Title: unc-108 (Ras-related protein Rab-2), Caenorhabditis elegans [O01577]

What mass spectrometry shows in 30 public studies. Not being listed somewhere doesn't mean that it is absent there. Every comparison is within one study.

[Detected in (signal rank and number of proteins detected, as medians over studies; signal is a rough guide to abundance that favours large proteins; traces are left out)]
dauer larva — rank 580 of 3100 (1 study)
intestine — rank 520 of 2100 (1 study)
young adult — rank 780 of 4900 (3 studies, 430 to 1300)
larva — rank 650 of 3300 (1 study)
embryo — rank 510 of 1900 (1 study)
whole animal — rank 800 of 4300 (5 studies, 230 to 1200)
whole body — rank 840 of 3300 (8 studies, middle half 680 to 1200)
whole organism — rank 940 of 3800 (7 studies, 180 to 1300)
whole worm — rank 590 of 1400 (1 study)
L4 larva — rank 710 of 1700 (1 study)
adult worm — rank 890 of 2100 (1 study)
gonad — rank 990 of 2500 (1 study)

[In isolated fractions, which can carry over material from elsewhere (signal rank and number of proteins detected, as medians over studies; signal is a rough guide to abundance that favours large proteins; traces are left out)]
whole-animal lysate, insoluble fraction — rank 360 of 2700 (1 study)
whole animal, polysomes — rank 480 of 2900 (1 study)
whole-animal lysate, soluble fraction — rank 680 of 4000 (1 study)
whole animal, insoluble fraction — rank 780 of 3900 (1 study)

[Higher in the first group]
mobility class C vs mobility class A, in single whole aged Caenorhabditis elegans worms: 1.7x (n=10)
mobility class C vs mobility class B, in single whole aged Caenorhabditis elegans worms: 1.6x (n=10)
day 5 vs day 1 of adulthood, wild type, in whole adult C. elegans worms: 2.4x (n=4)
day 15 vs day 1 of adulthood, wild type, in whole adult C. elegans worms: 2x (n=4)
daf-2(e1370) vs wild type, both at day 15 of adulthood, in whole adult C. elegans worms: 1.5x (n=4)

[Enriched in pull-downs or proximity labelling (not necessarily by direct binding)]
GCN-1 pull-down vs N2 control, in GFP-Trap pull-downs from Caenorhabditis elegans: 2.3x (n=3)

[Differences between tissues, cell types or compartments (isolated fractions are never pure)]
gonad vs intestine, single-worm tissue, in Caenorhabditis elegans: 4.8x lower (n=6)
gonad vs intestine, tissue pooled from five worms, in Caenorhabditis elegans: 5x lower (n=4)
gonad vs intestine, in Caenorhabditis elegans: 6.6x lower (n=3)